# SM 18:2;O2/20:0

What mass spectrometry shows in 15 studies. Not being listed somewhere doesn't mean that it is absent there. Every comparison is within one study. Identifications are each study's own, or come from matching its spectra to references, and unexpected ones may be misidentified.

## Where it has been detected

  blood plasma (Mus musculus) | 4 studies
  blood plasma (Homo sapiens) | 3 studies
  basal ganglia (Mus musculus) | 2 studies
  cerebellum (Mus musculus) | 2 studies
  cerebral cortex (Mus musculus) | 2 studies
  hippocampus (Mus musculus) | 2 studies
  hypothalamus (Mus musculus) | 2 studies
  medulla (Mus musculus) | 2 studies
  midbrain (Mus musculus) | 2 studies
  olfactory bulb (Mus musculus) | 2 studies
  pons (Mus musculus) | 2 studies
  thalamus (Mus musculus) | 2 studies
  Jurkat cells (Homo sapiens) | 1 study
  activated T cell blasts (Homo sapiens) | 1 study
  HT-1080 cells (Homo sapiens) | 1 study
  eye (Mus musculus) | 1 study
  heart (Mus musculus) | 1 study
  lung (Mus musculus) | 1 study
  lung (Mus musculus with Mycobacterium tuberculosis) | 1 study
  heart ventricle (Mus musculus) | 1 study

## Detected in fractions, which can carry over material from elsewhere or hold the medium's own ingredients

  skeletal muscle, mitochondria (Homo sapiens) | 1 study
  kidney cortex, mitochondria (Rattus norvegicus) | 1 study

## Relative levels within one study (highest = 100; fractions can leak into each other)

  Mus musculus: hypothalamus 100, thalamus 72, hippocampus 65, medulla 59, down to olfactory bulb 19

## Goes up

  high-fat diet for 10 weeks vs chow diet, both in adult mice, in blood plasma of male C57BL/6 mice: 3.5-fold (n=10)

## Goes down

  alkylglycerol diet vs standard chow, in non-transgenic mice, in blood plasma of 26-week-old female mice: 2.1-fold (n=11)
  streptozotocin-induced diabetes (16 weeks) vs non-diabetic vehicle, in blood plasma of adult male FVB/NJ mice: 2.1-fold (n=6)
  alkylglycerol diet vs standard chow, in non-transgenic mice, in ventricles of 26-week-old male mice: 1.8-fold (n=7)
  12 weeks after Mycobacterium tuberculosis infection vs uninfected, in lung of adult female BALB/c mice: 2.1-fold (n=5)

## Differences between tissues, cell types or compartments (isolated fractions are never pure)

  hippocampus vs cerebral cortex, in brain regions of 92-week-old wild-type C57BL/6N mice: 2-fold higher (n=16)
  olfactory bulb vs cerebral cortex, in brain regions of 92-week-old wild-type C57BL/6N mice: 1.9-fold lower (n=15)